## I79_012342, Dihydropyrimidinase-related protein 2 in Cricetulus griseus

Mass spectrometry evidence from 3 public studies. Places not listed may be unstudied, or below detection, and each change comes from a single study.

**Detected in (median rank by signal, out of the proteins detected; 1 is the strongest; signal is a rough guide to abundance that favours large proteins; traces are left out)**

- CHO cells [rank 290 of 1100 (1 study)]
- V79 cells [rank 960 of 2200 (1 study)]

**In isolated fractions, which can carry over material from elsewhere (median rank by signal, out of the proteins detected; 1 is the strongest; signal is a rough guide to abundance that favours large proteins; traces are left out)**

- CHO cells, subcellular fractions pooled [rank 520 of 4600 (1 study)]

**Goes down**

- CHO DP-12 cells in fed-batch suspension culture, day 8; concentrated feed (hyperosmolality) vs control medium addition, day 8: 1.6× (n=4)